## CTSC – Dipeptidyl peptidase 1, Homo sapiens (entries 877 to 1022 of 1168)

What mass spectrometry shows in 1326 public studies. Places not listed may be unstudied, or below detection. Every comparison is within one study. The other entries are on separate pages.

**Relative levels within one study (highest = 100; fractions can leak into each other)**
Kupffer cells 100, liver sinusoidal endothelial cells 19, hepatic stellate cells 13, hepatocytes 8
induced pluripotent stem cells 100, embryoid bodies 82, foreskin fibroblasts 53
induced pluripotent stem cells 100, HT-29 cells 55, RKO cells 32
embryoid bodies 100, embryonic stem cells 84, foreskin fibroblasts 50
SUP-B15 cells cell surface 100, TOM-1 cells cell surface 59, BV-173 cells cell surface 58, EBV B lymphoblastoid cells cell surface 54, down to BEL-1 cells cell surface 7
SD-1 cells 100, KG-1a cells 56, Mono-Mac-6 cells 55, NB4 cells 55, down to RS4;11 cells 16
A375 cells 100, SK-MEL-3 cells 86, RPMI-7951 cells 81, SH-4 cells 64, down to G-361 cells 17
TALL-104 cells 100, Kasumi-10 cells 41, Kasumi-9 cells 40, BE-13 cells 39, down to 380 cells 9
SU.86.86 cells 100, KYSE-270 cells 24, TT cells 14
embryonic stem cells 100, 2102Ep cells 29, foreskin fibroblasts 9
PNT2 cells membranes 100
induced pluripotent stem cells 100, iPSC-derived endothelial cells 22, HUVEC 16
Jurkat cells 100, CAL-33 cells 53, SK-N-AS cells 36, HEK293T cells 31
pelvis 100, vertebra 70, skull 49
stromal vascular fraction 100, white adipose tissue 38, adipocytes 22
RPE1 cells 100, U2OS cells 39, HEK293T cells 21, HCT116 cells 19
SNU-182 cells 100, PLC/PRF/5 cells 87, HuH-1 cells 77, HepG2 cells 70, down to HLE cells 4
K562 cells 100, SK-MEL-2 cells 88, NCI-H1975 cells 81, SK-MEL-147 cells 75, down to LPS141 cells 7
SW1990 cells 100, MIA PaCa-2 cells 66, AsPC-1 cells 52, HPAC cells 41, down to Panc 10.05 cells 23
K562 cells 100, HepG2 cells 79, Jurkat cells 42, U2OS cells 24, down to LNCaP cells 3
NCI-H1437 cells culture medium 100, NCI-H1975 cells culture medium 11, NCI-H23 cells culture medium 1
NLF cells 100, NBL-S cells 48, SH-SY5Y cells 47
astrocytes 100, GIN8 cells 37, GIN31 cells 31
pancreatic stellate cells 100, PANC-1 and stellate cell co-culture 46, PANC-1 cells 33
fractions of neural stem cells: cytosol 100, whole 93, nucleus 27
fractions of DiFi cells: non-vesicular fraction 100, heavy extracellular vesicles 57, extracellular vesicles 8
NOMO-1 cells 100, MOLM-16 cells 46, K562 cells 45
MCF10A cells 100, MDA-MB-231 cells 1, BT-549 cells 1

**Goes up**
human 22Rv1 prostate cancer cells | PeS-9 (4 µM, 48 h) vs DMSO vehicle | 1.8-fold (n=3)
migrasomes purified from human 786-O renal carcinoma cells | ITM2B knockdown vs control | 1.8-fold (n=3)
human A549 lung adenocarcinoma cells expressing ACE2 and H2B-mRFP, infected with SARS-CoV-2 | MDM2 knockout vs non-targeting control, both infected with SARS-CoV-2 | 1.7-fold (n=4)
human A673 Ewing sarcoma cells with doxycycline-inducible EWSR1-FLI1 shRNA | doxycycline-induced EWSR1-FLI1 knockdown vs untreated | 1.7-fold (n=3)
adrenal gland tissue from children | adrenocortical tumour vs normal adrenal tissue | 1.9-fold (n=32)
albumin-depleted amniotic fluid from pregnant women | about 26 weeks vs about 20 weeks of gestation | 1.9-fold (n=7)
albumin-depleted amniotic fluid from pregnant women | about 31-33 weeks vs about 20 weeks of gestation | 1.6-fold (n=7)
primary human brain astrocytes cultured from healthy cortical tissue | HIV-1 and SARS-CoV-2 co-infection vs mock | 1.8-fold (n=3)
primary B cells isolated from human peripheral blood and cultured | EBV infection (4 days) vs uninfected | 1.6-fold (n=3)
primary B cells isolated from human peripheral blood and cultured | EBV infection (7 days) vs uninfected | 1.9-fold (n=3)
primary B cells isolated from human peripheral blood and cultured | EBV infection (14 days) vs uninfected | 2.3-fold (n=3)
primary B cells isolated from human peripheral blood and cultured | EBV infection (28 days) vs uninfected | 4.6-fold (n=3)
concentrated conditioned medium of human bone marrow-derived multipotent stromal cells cultured in serum-free medium | CHIR99021 vs untreated | 1.5-fold (n=4)
concentrated conditioned medium of human bone marrow-derived multipotent stromal cells cultured in serum-free medium | CHIR99021 plus IFN-gamma vs untreated | 1.8-fold (n=4)
engineered cardiac microtissues from human embryonic stem cell-derived cardiomyocytes and fibroblasts | hESC-macrophage engraftment vs no macrophages, day 3 | 4.8-fold (n=7)
engineered cardiac microtissues from human embryonic stem cell-derived cardiomyocytes and fibroblasts | hESC-macrophage engraftment vs no macrophages, day 14 | 3.5-fold (n=9)
human CD4+ T cells infected in vitro with wild-type HIV-1 | tazemetostat vs DMSO, wild-type HIV-1 infection | 1.5-fold (n=6)
chronically stimulated human primary CD8+ T cells expanded in culture | TWS119 (7 µmol/L) vs DMSO | 2.6-fold (n=3)
extracellular vesicles isolated from the interstitium of human colon tissue | colon tumour vs non-tumour mucosa | 2.4-fold (n=10)
human neocortex-derived neuroepithelial stem cell cultures | 60 days of differentiation vs undifferentiated stem cells | 1.6-fold (n=3)
human neocortex-derived neuroepithelial stem cell cultures | 120 days of differentiation vs undifferentiated stem cells | 2-fold (n=2)
conditioned medium of human DiFi colorectal cancer cells | 3D bioreactor vs 2D plate culture, exomeres | 2.3-fold (n=3)
pan-cytokeratin-positive keratinocytes laser-microdissected from FFPE skin biopsies of people | DRESS vs healthy skin | 2.2-fold (n=5)
esophageal biopsies from people | active eosinophilic esophagitis vs controls without active disease | 12-fold (n=15)
microdissected parenchymal regions of pancreas from pancreatic ductal adenocarcinoma patients | neoplastic parenchyma vs histologically healthy acinar parenchyma | 1.8-fold (n=9)
frontal cortex tissue homogenates from human donors | cerebral amyloid angiopathy vs non-demented controls (Braak 0-3) | 1.7-fold (n=5)
human GSC456 glioblastoma stem cells | YRDC knockdown vs control knockdown, both in high threonine medium | 1.9-fold (n=4)
human FreeStyle 293-F (HEK293) suspension cells | AAV5 triple transfection (72 h) vs mock transfection | 1.5-fold (n=3)
human HEK293 cells | MRPS27 knockout vs wild type | 2.2-fold (n=4)
human HEK293 cells | MRPS31 knockout vs wild type | 2-fold (n=4)
human HEK293 wild-type cells | hypoxia (1% O2, 1 week) vs normoxia (21% O2) | 2.1-fold (n=3)
mitoplasts from human HEK293 cells | ATPAF1, ATPAF2 and FMC1 triple knockout vs wild type | 1.8-fold (n=2)
human HEK293T cells | cPDS vs untreated | 1.7-fold (n=5)
human HEK293T cells | DMAC1 knockout vs wild type | 1.7-fold (n=3)
human HEK293T cells | NDUFB3 knockout vs wild type | 1.5-fold (n=3)
CD34-positive hematopoietic stem cells from mobilized peripheral blood of healthy donors, expanded in vitro | 14 days on 2D polystyrene vs day 0 | 1.9-fold (n=4)
CD34-positive hematopoietic stem cells from mobilized peripheral blood of healthy donors, expanded in vitro | 14 days on 3D PDMS scaffolds vs day 0 | 1.8-fold (n=4)
human Hep3B hepatoma cells with endogenous PNPLA3 (HiBiT-tagged) | PNPLA3-I148M vs wild-type PNPLA3 | 1.3-fold (n=8)
human Hep3B hepatoma cells with endogenous PNPLA3 (HiBiT-tagged) | PNPLA3-I148M vs wild-type PNPLA3, both treated with oleic acid for 16 h | 1.3-fold (n=8)
3D spheroids of primary human hepatocytes | serum-free substitute vs fetal bovine serum at seeding, 2 weeks culture | 1.5-fold (n=4)
human HL-60 acute myeloid leukemia cells | venetoclax-azacitidine resistant subline vs parental | 2.1-fold (n=4)
human HL-60 clone 15 cells | sodium butyrate (0.5 mM, 5 days) vs undifferentiated | 1.5-fold (n=4)
human HL-60 clone 15 cells | sodium butyrate plus IL-5 (5 days) vs undifferentiated | 1.6-fold (n=4)
NP-40-insoluble fraction of human IMR90 lung fibroblasts | replicative senescent vs proliferative | 2.2-fold (n=4)
induced hepatocytes differentiated from human iPSCs in culture vs human induced pluripotent stem cells | induced hepatocytes vs iPSCs, both control | 1.6-fold (n=5)
infrarenal abdominal aorta tissue from human adults | aneurysm tissue without thrombus vs control aorta | 3.3-fold (n=5)
laser-microdissected inner epidermis (excluding stratum corneum) of human skin biopsies | lesional vs non-lesional skin of psoriasis patients | 1.6-fold (n=8)
laser-microdissected inner epidermis (excluding stratum corneum) of human skin biopsies | lesional psoriasis skin vs healthy control skin | 1.8-fold (n=8)
human K029A melanoma cells | chronic BRAF-inhibitor resistant vs parental, both DMSO-treated | 1.9-fold (n=3)
human K029A melanoma cells | pitavastatin plus GGPP vs pitavastatin alone, in BRAF-inhibitor resistant cells | 1.4-fold (n=3)
lysosomes isolated by Lyso-IP from human K562 CRISPRi cells (total lysosomal extract) | MYLIP knockdown vs non-targeting control | 1.4-fold (n=3)
kidney organoids differentiated from human induced pluripotent stem cells | day 34 vs day 22 of differentiation | 2.3-fold (n=3)
RNA-crosslinked protein interphase (OOPS) from human KU812 cells | RUNX1 depletion vs control | 1.9-fold (n=3)
formalin-fixed paraffin-embedded liver tissue from patients with hepatocellular carcinoma | lymphocyte-rich hepatocellular carcinoma vs adjacent normal tissue | 1.7-fold (n=13)
RIPA-soluble protein fraction of human liver tissue | severe alcohol-related hepatitis vs healthy liver | 5.5-fold (n=11)
RIPA-soluble protein fraction of human liver tissue | alcohol-related cirrhosis vs healthy liver | 1.8-fold (n=11)
RIPA-soluble protein fraction of human liver tissue | severe alcohol-related hepatitis vs alcohol-related cirrhosis | 3-fold (n=12)
airway cells laser-microdissected from human lung tissue sections | fibrotic honeycomb airways vs non-fibrotic control airways | 3.1-fold (n=6)
airway cells laser-microdissected from human lung tissue sections | fibrotic honeycomb airways vs fibrotic uninvolved airways | 3.1-fold (n=10)
laser-microdissected cells from FFPE lymph node tissue of a patient with composite lymphoma | classical Hodgkin lymphoma cells vs small lymphocytic lymphoma cells | 3.8-fold (n=4, technical repeats)
human macrophages cultured on type I collagen | M2a vs M1 polarization, both in 2D culture | 5.2-fold (n=2)
human macrophages cultured on type I collagen | M2a vs M1 polarization, both in 3D collagen gel | 4-fold (n=2)
human MCF10A cells | TGF-β1 (10 days) vs untreated | 1.3-fold (n=2)
human MCF7 breast cancer cells | STARD7 shRNA knockdown vs control shRNA | 1.6-fold (n=3)
human MCF7 breast cancer cells | tamoxifen-resistant (TAMR) vs parental, both serum-starved and unstimulated | 2-fold (n=3)
human MDA-MB-231 breast cancer cells | Melbourne Medium vs conventional DMEM, both in 2D culture | 1.6-fold (n=4)
WHO grade I meningioma tumour tissue from patients | formalin-fixed paraffin-embedded vs fresh frozen preservation | 1.9-fold (n=8)
surface proteins of human monocyte-derived macrophages differentiated in culture from CD14+ blood monocytes | interferon gamma (M1 polarisation) vs M-CSF-only control | 1.8-fold (n=2)
surface proteins of human monocyte-derived macrophages differentiated in culture from CD14+ blood monocytes | interleukin-4 (M2a polarisation) vs M-CSF-only control | 5.2-fold (n=2)
primary human monocyte-derived macrophages differentiated in vitro from blood CD14+ monocytes | M2a (M-CSF, then IL-4 and IL-13) vs M1 (GM-CSF, then LPS and IFN-γ) | 6.6-fold (n=4)
primary human monocyte-derived macrophages differentiated in vitro from blood CD14+ monocytes | M2c (M-CSF, then IL-10) vs M1 (GM-CSF, then LPS and IFN-γ) | 3-fold (n=4)
human OMM2.5 uveal melanoma cells expressing Cas9 with a doxycycline-inducible CDS2 sgRNA | doxycycline-induced CDS2 knockout vs DMSO vehicle | 1.4-fold (n=3)
formalin-fixed paraffin-embedded pancreas tissue from people | acinar cell carcinoma vs normal | 3.4-fold (n=9)
formalin-fixed paraffin-embedded pancreas tissue from people | pancreatoblastoma vs normal | 9.5-fold (n=9)
formalin-fixed paraffin-embedded pancreas tissue from people | pancreatic ductal adenocarcinoma vs normal | 4.4-fold (n=9)
formalin-fixed paraffin-embedded pancreas tissue from people | pancreatoblastoma vs acinar cell carcinoma | 2.5-fold (n=10)
human PaTu-8902 pancreatic cancer cells | 500 nM brequinar (7 days) vs DMSO | 1.5-fold (n=3)
human PaTu-8902 pancreatic cancer cells | 5 uM brequinar (7 days) vs DMSO | 1.4-fold (n=3)
human PC-3 prostate cancer cells | long-term zinc treatment vs untreated | 2.2-fold (n=3)
human PC3 prostate cancer cells vs human RWPE-1 benign prostate epithelial cells | PC3 prostate cancer cells vs benign RWPE-1 cells, both in MEM | 2.4-fold (n=3)
neurons differentiated from human pluripotent stem cells | fragile X syndrome vs control | 1.9-fold (n=4)
laser-microdissected cells from formalin-fixed prostate tissue of a patient with signet ring cell carcinoma | signet ring carcinoma cells vs non-cancerous epithelial cells | 3.6-fold (n=3)
human RD embryonal rhabdomyosarcoma cells | STAU1 knockdown vs control | 3.2-fold (n=3)
human ReNcell neural stem cells differentiated into neurons | day 3 vs day 0 of neuronal induction, 3D culture | 1.8-fold (n=2)
human ReNcell neural stem cells differentiated into neurons | day 8 vs day 0 of neuronal induction, 3D culture | 1.8-fold (n=2)
human ReNcell neural stem cells differentiated into neurons | day 18 vs day 0 of neuronal induction, 3D culture | 1.6-fold (n=2)
human RKO colon carcinoma cells | vemurafenib-resistant vs vemurafenib-sensitive parental cells | 1.7-fold (n=7)
full-thickness skin biopsies from leg wounds of healthy older adults | 7 days after wounding vs 1 day after wounding | 1.4-fold (n=14)
human SK-MEL-239 BRAF V600E melanoma cells | KSR1 knockout vs parental | 1.8-fold (n=3)
patient-derived SU-DIPGXIII diffuse midline glioma cells | FB23-2 (8 µM, 24 h) vs DMSO | 2.7-fold (n=3)
undifferentiated human THP-1 monocytic cells | 20 nm ammonium gold nanoparticles (15 µg/mL, 24 h) vs untreated | 1.5-fold (n=3)
culture supernatant of human THP-1 cells | TNF plus cycloheximide (4 h) vs before treatment | 2.1-fold (n=4)
serum-free conditioned medium from PMA-differentiated human THP-1 macrophages | M2 polarisation (IL-4 and IL-13) vs unpolarised M0 | 2-fold (n=3)
PMA-differentiated human THP-1 macrophages vs human THP-1 cells | PMA-differentiated M0 macrophages vs undifferentiated THP-1 monocytes | 1.7-fold (n=3)
PMA-differentiated human THP-1 macrophages | M2-like polarization (IL-4 + IL-13) vs M0 macrophages | 3.6-fold (n=3)
human naive pluripotent stem cells differentiated in 2D culture toward trophectoderm | 2% DMSO vs N2B27 medium without DMSO | 1.9-fold
culture supernatant of human U937 cells | TNF plus Smac mimetic plus IDN-6556 (3 h) vs untreated | 3.2-fold (n=4)
culture supernatant of human U937 cells | IDN-6556 added to TNF plus Smac mimetic (3 h) | 2.6-fold (n=4)
extracellular vesicles isolated from human urine | type 2 diabetes without kidney disease vs healthy | 3.4-fold (n=15)
urine of people in living kidney transplantation | recipients 4 weeks after transplantation vs donors before transplantation | 2.3-fold (n=23)
urine of people in living kidney transplantation | recipients 1 year after transplantation vs donors before transplantation | 2.4-fold (n=4)
secreted proteins in culture medium of human WI-26 fibroblasts | GRASP55 knockout vs wild type | 3-fold (n=4)

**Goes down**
human 22Rv1 prostate cancer cells vs human RWPE-1 benign prostate epithelial cells | 22Rv1 prostate cancer cells vs benign RWPE-1 cells, both in MEM | 11-fold (n=3)
human A549 lung carcinoma cells | cisplatin vs dimethylformamide vehicle | 1.6-fold (n=5)
human A549 lung epithelial cells carrying an ISG15-promoter Renilla reporter (AIR cells) | IFN-beta deltaS13 10x vs mock | 1.5-fold (n=3)
ascending colon biopsies from pediatric patients | Crohn's disease affected area vs control | 1.7-fold (n=32)
human ASC/TERT1 adipose-derived mesenchymal stem cells carrying a control shRNA vector | osteogenic induction for 14 days vs growth medium (day 0), control shRNA cells | 1.8-fold (n=3)
large extracellular vesicles isolated from blood plasma of healthy adults | 7 days storage vs immediate processing, citrate tube | 10-fold (n=3)
human BT-549 breast cancer cells vs human MCF-10A breast epithelial cells | BT-549 triple-negative breast cancer cells vs non-tumorigenic MCF-10A cells | 170-fold (n=9)
human Caki-1 clear cell renal carcinoma cells | ERRα shRNA knockdown vs control shRNA | 3-fold (n=3)
human Calu-3 cells | SARS-CoV-2 infection (24 h) vs mock | 1.3-fold (n=3)
human Calu-3 lung adenocarcinoma cells | ancestral SARS-CoV-2 (7 days) vs UV-inactivated ancestral virus | 1.3-fold (n=3)
human Calu-3 lung adenocarcinoma cells | alpha variant SARS-CoV-2 (7 days) vs not infected | 1.4-fold (n=3)
human cerebral organoids derived from stem cells | day 43 vs day 0 of differentiation | 2.1-fold (n=4)
human cerebral organoids derived from stem cells | day 70 vs day 0 of differentiation | 2.1-fold (n=4)
human cerebral organoids derived from stem cells | day 120 vs day 0 of differentiation | 2-fold (n=4)
primary human coronary artery endothelial cells cultured for 7 days | 1% O2 vs 20% O2 for 7 days | 2.9-fold (n=5)